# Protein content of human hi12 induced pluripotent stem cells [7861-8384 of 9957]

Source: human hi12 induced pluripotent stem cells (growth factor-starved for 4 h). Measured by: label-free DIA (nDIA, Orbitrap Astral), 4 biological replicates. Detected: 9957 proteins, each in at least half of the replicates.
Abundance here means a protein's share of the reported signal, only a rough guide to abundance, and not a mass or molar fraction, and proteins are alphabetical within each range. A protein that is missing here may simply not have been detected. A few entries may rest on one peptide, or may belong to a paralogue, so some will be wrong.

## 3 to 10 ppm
gene,protein
AASDH,Beta-alanine-activating enzyme
ABCG2,Broad substrate specificity ATP-binding cassette transporter ABCG2
ABTB2,Ankyrin repeat and BTB/POZ domain-containing protein 2
ACAD10,Acyl-CoA dehydrogenase family member 10
ACAP1,"Arf-GAP with coiled-coil, ANK repeat and PH domain-containing protein 1"
ACOT11,Acyl-coenzyme A thioesterase 11
ACVR1,Activin receptor type-1
ACVR2A,Activin receptor type-2A
ADA2,Adenosine deaminase 2
ADAMTS1,A disintegrin and metalloproteinase with thrombospondin motifs 1
ADAMTSL4,ADAMTS-like protein 4
ADCK1,AarF domain-containing protein kinase 1
ADGRG2,Adhesion G-protein coupled receptor G2
ADGRV1,Adhesion G-protein coupled receptor V1
AFG1L,AFG1-like ATPase
AKIP1,A-kinase-interacting protein 1
ALKBH1,Nucleic acid dioxygenase ALKBH1
AMIGO3,Amphoterin-induced protein 3
ANGPTL2,Angiopoietin-related protein 2
ANKRD11,Ankyrin repeat domain-containing protein 11
AP5B1,AP-5 complex subunit beta-1
APBA2,Amyloid-beta A4 precursor protein-binding family A member 2
AR,Androgen receptor
ARF1,ADP-ribosylation factor 1
ARFRP1,ADP-ribosylation factor-related protein 1
ARHGAP22,Rho GTPase-activating protein 22
ARHGEF39,Rho guanine nucleotide exchange factor 39
ARL10,ADP-ribosylation factor-like protein 10
ARL4A,ADP-ribosylation factor-like protein 4A
ARL4C,ADP-ribosylation factor-like protein 4C
ARSA,Arylsulfatase A
ARSK,Arylsulfatase K
ASB1,Ankyrin repeat and SOCS box protein 1
ASXL2,Putative Polycomb group protein ASXL2
ATF2,Cyclic AMP-dependent transcription factor ATF-2
ATF6B,Cyclic AMP-dependent transcription factor ATF-6 beta
ATG14,Beclin 1-associated autophagy-related key regulator
ATP13A2,Polyamine-transporting ATPase 13A2
AZGP1,Zinc-alpha-2-glycoprotein
B3GLCT,"Beta-1,3-glucosyltransferase"
BAHD1,Bromo adjacent homology domain-containing 1 protein
BAZ2B,Bromodomain adjacent to zinc finger domain protein 2B
BBS4,BBSome complex member BBS4
BHMT,Betaine--homocysteine S-methyltransferase 1
BORA,Protein aurora borealis
BSPRY,B box and SPRY domain-containing protein
C19orf12,Protein C19orf12
C2CD3,C2 domain-containing protein 3
C2CD4C,C2 calcium-dependent domain-containing protein 4C
C3orf33,Protein C3orf33
CA11,Carbonic anhydrase-related protein 11
CA4,Carbonic anhydrase 4
CALCOCO2,Calcium-binding and coiled-coil domain-containing protein 2
CAMK4,Calcium/calmodulin-dependent protein kinase type IV
CBFA2T3,Protein CBFA2T3
CBR4,3-oxoacyl-[acyl-carrier-protein] reductase
CBX4,E3 SUMO-protein ligase CBX4
CBX7,Chromobox protein homolog 7
CCDC106,Coiled-coil domain-containing protein 106
CCDC138,Coiled-coil domain-containing protein 138
CCDC152,Coiled-coil domain-containing protein 152
CCDC80,Coiled-coil domain-containing protein 80
CCNDBP1,Cyclin-D1-binding protein 1
CCP110,Centriolar coiled-coil protein of 110 kDa
CDAN1,Codanin-1
CDK10,Cyclin-dependent kinase 10
CEBPZOS,Protein CEBPZOS
CENPL,Centromere protein L
CENPO,Centromere protein O
CEP20,Centrosomal protein 20
CERS1,Ceramide synthase 1
CGRRF1,Cell growth regulator with RING finger domain protein 1
CHCHD4,Mitochondrial intermembrane space import and assembly protein 40
CIB1,Calcium and integrin-binding protein 1
CIBAR1,CBY1-interacting BAR domain-containing protein 1
CLGN,Calmegin
CLK4,Dual specificity protein kinase CLK4
CLMP,CXADR-like membrane protein
CLSTN1,Calsyntenin-1
CNEP1R1,Nuclear envelope phosphatase-regulatory subunit 1
CNST,Consortin
CNTN1,Contactin-1
CNTROB,Centrobin
COCH,Cochlin
COL1A2,Collagen alpha-2(I) chain
COL4A3,Collagen alpha-3(IV) chain
COL5A1,Collagen alpha-1(V) chain
COL7A1,Collagen alpha-1(VII) chain
COP1,E3 ubiquitin-protein ligase COP1
CPEB1,Cytoplasmic polyadenylation element-binding protein 1
CPQ,Carboxypeptidase Q
CPXM1,Probable carboxypeptidase X1
CRCP,DNA-directed RNA polymerase III subunit RPC9
CRLF1,Cytokine receptor-like factor 1
CRLS1,Cardiolipin synthase (CMP-forming)
CROT,Peroxisomal carnitine O-octanoyltransferase
CRY2,Cryptochrome-2
CSGALNACT2,Chondroitin sulfate N-acetylgalactosaminyltransferase 2
CTC1,CST complex subunit CTC1
CYB561,Transmembrane ascorbate-dependent reductase CYB561
CYTH3,Cytohesin-3
DCAF12L2,DDB1- and CUL4-associated factor 12-like protein 2
DCAF6,DDB1- and CUL4-associated factor 6
DCUN1D3,DCN1-like protein 3
DDHD2,Triacylglycerol hydrolase DDHD2
DEAF1,Deformed epidermal autoregulatory factor 1 homolog
DEDD,Death effector domain-containing protein
DENND11,DENN domain-containing protein 11
DEPDC5,GATOR1 complex protein DEPDC5
DEPDC7,DEP domain-containing protein 7
DLG4,Disks large homolog 4
DNAH10,Dynein axonemal heavy chain 10
DOLK,Dolichol kinase
DPH7,Diphthine methyltransferase
DPP6,A-type potassium channel modulatory protein DPP6
DTWD1,tRNA-uridine aminocarboxypropyltransferase 1
DUSP14,Dual specificity protein phosphatase 14
DYNC2LI1,Cytoplasmic dynein 2 light intermediate chain 1
EBI3,Interleukin-27 subunit beta
EFCAB2,Dynein regulatory complex protein 8
EIF4E3,Eukaryotic translation initiation factor 4E type 3
ELOVL7,Very long chain fatty acid elongase 7
EME1,Structure-specific endonuclease subunit EME1
ENPP4,Bis(5'-adenosyl)-triphosphatase ENPP4
ENTPD7,Ectonucleoside triphosphate diphosphohydrolase 7
EPB41L4B,Band 4.1-like protein 4B
EPC1,Enhancer of polycomb homolog 1
EPM2AIP1,EPM2A-interacting protein 1
EPS8,Epidermal growth factor receptor kinase substrate 8
ESCO1,N-acetyltransferase ESCO1
ETS1,Protein C-ets-1
EXT1,Exostosin-1
FADS3,Fatty acid desaturase 3
FAM110A,Protein FAM110A
FAM171A1,Protein FAM171A1
FAM200C,Protein FAM200C
FAM234B,Protein FAM234B
FANCL,E3 ubiquitin-protein ligase FANCL
FBH1,F-box DNA helicase 1
FBXL20,F-box/LRR-repeat protein 20
FBXL4,F-box/LRR-repeat protein 4
FBXO33,F-box only protein 33
FBXO42,F-box only protein 42
FBXO9,F-box only protein 9
FBXW8,F-box/WD repeat-containing protein 8
FGD5,"FYVE, RhoGEF and PH domain-containing protein 5"
FGFR3,Fibroblast growth factor receptor 3
FMNL1,Formin-like protein 1
FOXO3B,Forkhead box protein O3B
FOXRED2,FAD-dependent oxidoreductase domain-containing protein 2
FRMD5,FERM domain-containing protein 5
FRY,Protein furry homolog
FUT11,GDP-fucose protein O-fucosyltransferase 4
FZD5,Frizzled-5
GAS2L1,GAS2-like protein 1
GDAP1L1,Ganglioside-induced differentiation-associated protein 1-like 1
GDE1,Glycerophosphodiester phosphodiesterase 1
GDPGP1,GDP-D-glucose phosphorylase 1
GKAP1,G kinase-anchoring protein 1
GLB1L2,Beta-galactosidase-1-like protein 2
GLUD2,"Glutamate dehydrogenase 2, mitochondrial"
GORAB,RAB6-interacting golgin
GPAT3,Glycerol-3-phosphate acyltransferase 3
GPATCH3,G patch domain-containing protein 3
GRPR,Gastrin-releasing peptide receptor
GRTP1,Growth hormone-regulated TBC protein 1
GTF2IRD1,General transcription factor II-I repeat domain-containing protein 1
HABP4,Intracellular hyaluronan-binding protein 4
HEPH,Hephaestin
HIGD2A,"HIG1 domain family member 2A, mitochondrial"
HIVEP1,Zinc finger protein 40
HSD17B8,(3R)-3-hydroxyacyl-CoA dehydrogenase
HTRA1,Serine protease HTRA1
HYI,Putative hydroxypyruvate isomerase
ICAM1,Intercellular adhesion molecule 1
ICOSLG,ICOS ligand
ID4,DNA-binding protein inhibitor ID-4
IFNGR1,Interferon gamma receptor 1
IFT46,Intraflagellar transport protein 46 homolog
IGLON5,IgLON family member 5
IKBKE,Inhibitor of nuclear factor kappa-B kinase subunit epsilon
IL17RA,Interleukin-17 receptor A
INPP1,Inositol polyphosphate 1-phosphatase
IPMK,Inositol polyphosphate multikinase
IQCJ-SCHIP1,IQCJ-SCHIP1 readthrough transcript protein
IRX2,Iroquois-class homeodomain protein IRX-2
ISG20,Interferon-stimulated gene 20 kDa protein
ITGA9,Integrin alpha-9
JMJD7,Bifunctional peptidase and (3S)-lysyl hydroxylase JMJD7
JMJD8,JmjC domain-containing protein 8
KANSL2,KAT8 regulatory NSL complex subunit 2
KAT2B,Histone acetyltransferase KAT2B
KATNAL1,Katanin p60 ATPase-containing subunit A-like 1
KAZN,Kazrin
KBTBD11,Kelch repeat and BTB domain-containing protein 11
KBTBD6,Kelch repeat and BTB domain-containing protein 6
KCNAB2,Voltage-gated potassium channel subunit beta-2
KDM4C,Lysine-specific demethylase 4C
KHK,Ketohexokinase
KIAA0586,Protein TALPID3
KIF17,Kinesin-like protein KIF17
KIF21B,Kinesin-like protein KIF21B
KIF5A,Kinesin heavy chain isoform 5A
KLF12,Krueppel-like factor 12
KLHDC8A,Kelch domain-containing protein 8A
KLHL21,Kelch-like protein 21
KLHL22,Kelch-like protein 22
KMT5C,Histone-lysine N-methyltransferase KMT5C
KXD1,KxDL motif-containing protein 1
LARP1B,La-related protein 1B
LARP6,La-related protein 6
LATS2,Serine/threonine-protein kinase LATS2
LCMT2,tRNA wybutosine-synthesizing protein 4
LDHD,"Probable D-lactate dehydrogenase, mitochondrial"
LGALS7,Galectin-7
LINGO2,Leucine-rich repeat and immunoglobulin-like domain-containing nogo receptor-interacting protein 2
LMBRD2,G-protein coupled receptor-associated protein LMBRD2
LMTK2,Serine/threonine-protein kinase LMTK2
LNX2,Ligand of Numb protein X 2
LRP4,Low-density lipoprotein receptor-related protein 4
LRRC28,Leucine-rich repeat-containing protein 28
LYSMD1,LysM and putative peptidoglycan-binding domain-containing protein 1
MACROD1,ADP-ribose glycohydrolase MACROD1
MAF1,Repressor of RNA polymerase III transcription MAF1 homolog
MAGI2,"Membrane-associated guanylate kinase, WW and PDZ domain-containing protein 2"
MAML2,Mastermind-like protein 2
MAN2A2,Alpha-mannosidase 2x
MAOB,Amine oxidase [flavin-containing] B
MAP3K1,Mitogen-activated protein kinase kinase kinase 1
MAP3K21,Mitogen-activated protein kinase kinase kinase 21
MAP3K3,Mitogen-activated protein kinase kinase kinase 3
MAPK12,Mitogen-activated protein kinase 12
MAPT,Microtubule-associated protein tau
MAST3,Microtubule-associated serine/threonine-protein kinase 3
MATN2,Matrilin-2
MBOAT1,Membrane-bound glycerophospholipid O-acyltransferase 1
MCM8,DNA helicase MCM8
MCOLN1,Mucolipin-1
MCTS2,Malignant T-cell-amplified sequence 2
MED13,Mediator of RNA polymerase II transcription subunit 13
MEF2A,Myocyte-specific enhancer factor 2A
METTL15P1,Putative methyltransferase-like protein 15P1
METTL25B,Methyltransferase-like protein 25B
MEX3B,RNA-binding protein MEX3B
MICOS10,MICOS complex subunit MIC10
MICU3,"Calcium uptake protein 3, mitochondrial"
MIER2,Mesoderm induction early response protein 2
MIER3,Mesoderm induction early response protein 3
MISP,Mitotic interactor and substrate of PLK1
MKRN1,E3 ubiquitin-protein ligase makorin-1
MLH3,DNA mismatch repair protein Mlh3
MMAA,"Methylmalonic aciduria type A protein, mitochondrial"
MREG,Melanoregulin
MSL2,E3 ubiquitin-protein ligase MSL2
MTERF1,"Transcription termination factor 1, mitochondrial"
MUS81,Structure-specific endonuclease subunit MUS81
MYL1,"Myosin light chain 1/3, skeletal muscle isoform"
NABP1,SOSS complex subunit B2
NABP2,SOSS complex subunit B1
NACAD,NAC-alpha domain-containing protein 1
NACC2,Nucleus accumbens-associated protein 2
NAGPA,N-acetylglucosamine-1-phosphodiester alpha-N-acetylglucosaminidase
NDST1,Bifunctional heparan sulfate N-deacetylase/N-sulfotransferase 1
NEBL,Nebulette
NEFL,Neurofilament light polypeptide
NEIL2,Endonuclease 8-like 2
NEK4,Serine/threonine-protein kinase Nek4
NELL2,Protein kinase C-binding protein NELL2
NFKBIE,NF-kappa-B inhibitor epsilon
NIPA1,Magnesium transporter NIPA1
NKIRAS1,NF-kappa-B inhibitor-interacting Ras-like protein 1
NLGN3,Neuroligin-3
NR4A3,Nuclear receptor subfamily 4 group A member 3
NRN1L,Neuritin-like protein
NTM,Neurotrimin
NTS,Neurotensin/neuromedin N
NUS1,Dehydrodolichyl diphosphate synthase complex subunit NUS1
ORAI1,Calcium release-activated calcium channel protein 1
PABIR1,PPP2R1A-PPP2R2A-interacting phosphatase regulator 1
PABPC4L,Polyadenylate-binding protein 4-like
PAGR1,PAXIP1-associated glutamate-rich protein 1
PAIP2,Polyadenylate-binding protein-interacting protein 2
PAIP2B,Polyadenylate-binding protein-interacting protein 2B
PAQR3,Progestin and adipoQ receptor family member 3
PARP8,Protein mono-ADP-ribosyltransferase PARP8
PATJ,InaD-like protein
PCDHB15,Protocadherin beta-15
PCDHB3,Protocadherin beta-3
PCMTD1,Protein-L-isoaspartate O-methyltransferase domain-containing protein 1
PCSK5,Proprotein convertase subtilisin/kexin type 5
PEX26,Peroxisome assembly protein 26
PGAP6,Post-GPI attachment to proteins factor 6
PGBD5,PiggyBac transposable element-derived protein 5
PHETA2,Sesquipedalian-2
PIAS3,E3 SUMO-protein ligase PIAS3
PIGA,Phosphatidylinositol N-acetylglucosaminyltransferase subunit A
PIGBOS1,Protein PIGBOS1
PIGN,GPI ethanolamine phosphate transferase 1
PLA2G4A,Cytosolic phospholipase A2
PLAT,Tissue-type plasminogen activator
PLCD1,"1-phosphatidylinositol 4,5-bisphosphate phosphodiesterase delta-1"
PLCG2,"1-phosphatidylinositol 4,5-bisphosphate phosphodiesterase gamma-2"
PLEKHG4,Puratrophin-1
PLEKHH1,Pleckstrin homology domain-containing family H member 1
PLEKHM1,Pleckstrin homology domain-containing family M member 1
PLPPR3,Phospholipid phosphatase-related protein type 3
PNMA8A,Paraneoplastic antigen-like protein 8A
POLL,DNA polymerase lambda
POMT1,Protein O-mannosyl-transferase 1
POMT2,Protein O-mannosyl-transferase 2
POTEF,POTE ankyrin domain family member F
PPM1E,Protein phosphatase 1E
PPP1R1A,Protein phosphatase 1 regulatory subunit 1A
PRMT2,Protein arginine N-methyltransferase 2
PRUNE2,Protein prune homolog 2
PTP4A1,Protein tyrosine phosphatase type IVA 1
PTPRM,Receptor-type tyrosine-protein phosphatase mu
PUS10,tRNA pseudouridine synthase Pus10
PUSL1,tRNA pseudouridine synthase-like 1
PWWP3A,PWWP domain-containing DNA repair factor 3A
R3HCC1L,Coiled-coil domain-containing protein R3HCC1L
R3HDM2,R3H domain-containing protein 2
RAB11FIP2,Rab11 family-interacting protein 2
RAB40B,Ras-related protein Rab-40B
RAB40C,Ras-related protein Rab-40C
RAD54L,DNA repair and recombination protein RAD54-like
RASAL1,RasGAP-activating-like protein 1
RASSF7,Ras association domain-containing protein 7
RBM18,Probable RNA-binding protein 18
RC3H2,Roquin-2
RCHY1,RING finger and CHY zinc finger domain-containing protein 1
REX1BD,Required for excision 1-B domain-containing protein
REXO1,RNA exonuclease 1 homolog
RFLNA,Refilin-A
RFX7,DNA-binding protein RFX7
RFXAP,Regulatory factor X-associated protein
RGL2,Ral guanine nucleotide dissociation stimulator-like 2
RGS19,Regulator of G-protein signaling 19
RIPOR2,Rho family-interacting cell polarization regulator 2
RIT1,GTP-binding protein Rit1
RMDN2,Regulator of microtubule dynamics protein 2
RND3,Rho-related GTP-binding protein RhoE
RNF146,E3 ubiquitin-protein ligase RNF146
RNF168,E3 ubiquitin-protein ligase RNF168
RNF170,E3 ubiquitin-protein ligase RNF170
RNF41,E3 ubiquitin-protein ligase NRDP1
RORA,Nuclear receptor ROR-alpha
RPGRIP1L,Protein fantom
RTKN2,Rhotekin-2
RUSC1,AP-4 complex accessory subunit RUSC1
RXYLT1,Ribitol-5-phosphate xylosyltransferase 1
SANBR,SANT and BTB domain regulator of class switch recombination
SATB1,DNA-binding protein SATB1
SCAMP4,Secretory carrier-associated membrane protein 4
SCAPER,S phase cyclin A-associated protein in the endoplasmic reticulum
SCARF2,Scavenger receptor class F member 2
SDCCAG8,Serologically defined colon cancer antigen 8
SDHAF4,"Succinate dehydrogenase assembly factor 4, mitochondrial"
SECISBP2L,Selenocysteine insertion sequence-binding protein 2-like
SEL1L3,Protein sel-1 homolog 3
SELENOM,Selenoprotein M
SEMA4D,Semaphorin-4D
SENP2,Sentrin-specific protease 2
SERPINI1,Neuroserpin
SESN1,Sestrin-1
SETD1B,Histone-lysine N-methyltransferase SETD1B
SETD5,Histone-lysine N-methyltransferase SETD5
SETD6,N-lysine methyltransferase SETD6
SFR1,Swi5-dependent recombination DNA repair protein 1 homolog
SFT2D1,Vesicle transport protein SFT2A
SGK3,Serine/threonine-protein kinase Sgk3
SH3BP2,SH3 domain-binding protein 2
SHB,SH2 domain-containing adapter protein B
SHQ1,Protein SHQ1 homolog
SIAH1,E3 ubiquitin-protein ligase SIAH1
SIDT2,SID1 transmembrane family member 2
SIK2,Serine/threonine-protein kinase SIK2
SIVA1,Apoptosis regulatory protein Siva
SKIL,Ski-like protein
SLC12A6,Solute carrier family 12 member 6
SLC12A8,Solute carrier family 12 member 8
SLC16A7,Monocarboxylate transporter 2
SLC19A3,Thiamine transporter 2
SLC25A16,Solute carrier family 25 member 16
SLC25A38,Mitochondrial glycine transporter
SLC29A2,Equilibrative nucleoside transporter 2
SLC2A10,"Solute carrier family 2, facilitated glucose transporter member 10"
SLC35B3,Adenosine 3'-phospho 5'-phosphosulfate transporter 2
SLC35F5,Solute carrier family 35 member F5
SLC39A11,Zinc transporter ZIP11
SLC46A1,Proton-coupled folate transporter
SLC66A3,Solute carrier family 66 member 3
SLC7A6,Y+L amino acid transporter 2
SLC9A2,Sodium/hydrogen exchanger 2
SLX4,Structure-specific endonuclease subunit SLX4
SMIM7,Small integral membrane protein 7
SMPD2,Sphingomyelin phosphodiesterase 2
SNN,Stannin
SNX21,Sorting nexin-21
SOD3,Extracellular superoxide dismutase [Cu-Zn]
SOX5,Transcription factor SOX-5
SPA17,Sperm surface protein Sp17
SPATA2,Spermatogenesis-associated protein 2
SPIN4,Spindlin-4
SPON1,Spondin-1
SPRTN,DNA-dependent metalloprotease SPRTN
SPTBN5,"Spectrin beta chain, non-erythrocytic 5"
SREBF1,Sterol regulatory element-binding protein 1
SREK1IP1,Protein SREK1IP1
SRGAP1,SLIT-ROBO Rho GTPase-activating protein 1
SRPX,Sushi repeat-containing protein SRPX
SRSF8,Serine/arginine-rich splicing factor 8
SSH1,Protein phosphatase Slingshot homolog 1
ST3GAL2,"CMP-N-acetylneuraminate-beta-galactosamide-alpha-2,3-sialyltransferase 2"
ST6GALNAC3,"Alpha-N-acetylgalactosaminide alpha-2,6-sialyltransferase 3"
ST8SIA3,"Alpha-N-acetylneuraminate alpha-2,8-sialyltransferase ST8SIA3"
STAMBPL1,AMSH-like protease
STARD10,START domain-containing protein 10
STK17B,Serine/threonine-protein kinase 17B
STK32C,Serine/threonine-protein kinase 32C
STRIP2,Striatin-interacting protein 2
STX2,Syntaxin-2
SUGCT,Succinyl-CoA:glutarate CoA-transferase
SUV39H1,Histone-lysine N-methyltransferase SUV39H1
SUV39H2,Histone-lysine N-methyltransferase SUV39H2
SVIP,Small VCP/p97-interacting protein
SYN2,Synapsin-2
SYNPO2,Synaptopodin-2
SYP,Synaptophysin
SYT3,Synaptotagmin-3
SYT7,Synaptotagmin-7
TAPT1,Transmembrane anterior posterior transformation protein 1 homolog
TATDN2,3'-5' RNA nuclease TATDN2
TBC1D10A,TBC1 domain family member 10A
TBC1D14,TBC1 domain family member 14
TBC1D25,TBC1 domain family member 25
TBC1D31,TBC1 domain family member 31
TBC1D8,TBC1 domain family member 8
TCEANC2,Transcription elongation factor A N-terminal and central domain-containing protein 2
TCF7L2,Transcription factor 7-like 2
TCN2,Transcobalamin-2
TCTN2,Tectonic-2
TENT4A,Terminal nucleotidyltransferase 4A
TICRR,Treslin
TINF2,TERF1-interacting nuclear factor 2
TM7SF2,Delta(14)-sterol reductase TM7SF2
TM7SF3,Transmembrane 7 superfamily member 3
TMCC1,Transmembrane and coiled-coil domains protein 1
TMCC3,Transmembrane and coiled-coil domain protein 3
TMEM120B,Transmembrane protein 120B
TMEM127,Transmembrane protein 127
TMEM129,E3 ubiquitin-protein ligase TM129
TMEM161A,Transmembrane protein 161A
TMEM168,Transmembrane protein 168
TMEM18,Transmembrane protein 18
TMEM242,Transmembrane protein 242
TMEM39A,Transmembrane protein 39A
TMEM47,Transmembrane protein 47
TMT1B,Thiol S-methyltransferase TMT1B
TMUB2,Transmembrane and ubiquitin-like domain-containing protein 2
TPCN1,Two pore channel protein 1
TRAF3IP1,TRAF3-interacting protein 1
TRAM2,Translocating chain-associated membrane protein 2
TRIM44,Tripartite motif-containing protein 44
TRIM58,E3 ubiquitin-protein ligase TRIM58
TRPM7,Transient receptor potential cation channel subfamily M member 7
TSC22D3,TSC22 domain family protein 3
TSHZ3,Teashirt homolog 3
TSKU,Tsukushi
TSR2,Pre-rRNA-processing protein TSR2 homolog
TTC7B,Tetratricopeptide repeat protein 7B
TTLL4,Tubulin monoglutamylase TTLL4
TTPAL,Alpha-tocopherol transfer protein-like
TUBA8,Tubulin alpha-8 chain
TUBE1,Tubulin epsilon chain
TUG1,Taurine up-regulated 1 protein
TXNL4B,Thioredoxin-like protein 4B
TYK2,Non-receptor tyrosine-protein kinase TYK2
UBN1,Ubinuclein-1
UGGT2,UDP-glucose:glycoprotein glucosyltransferase 2
UMAD1,UBAP1-MVB12-associated (UMA)-domain containing protein 1
UVRAG,UV radiation resistance-associated gene protein
VSIG10,V-set and immunoglobulin domain-containing protein 10
WASF3,Actin-binding protein WASF3
WDR25,WD repeat-containing protein 25
WDR83,WD repeat domain-containing protein 83
WDR83OS,PAT complex subunit Asterix
WHR1,Winged helix repair factor 1
WIPI1,WD repeat domain phosphoinositide-interacting protein 1
WWOX,WW domain-containing oxidoreductase
XYLB,Xylulose kinase
YJU2B,Probable splicing factor YJU2B
ZBTB17,Zinc finger and BTB domain-containing protein 17
ZBTB33,Transcriptional regulator Kaiso
ZBTB39,Zinc finger and BTB domain-containing protein 39
ZBTB48,Zinc finger and BTB domain-containing protein 48
ZC3H10,Zinc finger CCCH domain-containing protein 10
ZC3H3,Zinc finger CCCH domain-containing protein 3
ZDHHC18,Palmitoyltransferase ZDHHC18
ZDHHC2,Palmitoyltransferase ZDHHC2
ZKSCAN4,Zinc finger protein with KRAB and SCAN domains 4
ZNF114,Zinc finger protein 114
ZNF131,Zinc finger protein 131
ZNF296,Zinc finger protein 296
ZNF3,Zinc finger protein 3
ZNF316,Zinc finger protein 316
ZNF385A,Zinc finger protein 385A
ZNF407,Zinc finger protein 407
ZNF428,Zinc finger protein 428
ZNF45,Zinc finger protein 45
ZNF480,Zinc finger protein 480
ZNF526,Zinc finger protein 526
ZNF627,Zinc finger protein 627
ZNF646,Zinc finger protein 646
ZNF655,Zinc finger protein 655
ZNF667,Zinc finger protein 667
ZNF670,Zinc finger protein 670
ZNF682,Zinc finger protein 682
ZNF689,Zinc finger protein 689
ZNF69,Zinc finger protein 69
ZNF71,Endothelial zinc finger protein induced by tumor necrosis factor alpha
ZNF845,Zinc finger protein 845
ZSCAN26,Zinc finger and SCAN domain-containing protein 26
ZZZ3,ZZ-type zinc finger-containing protein 3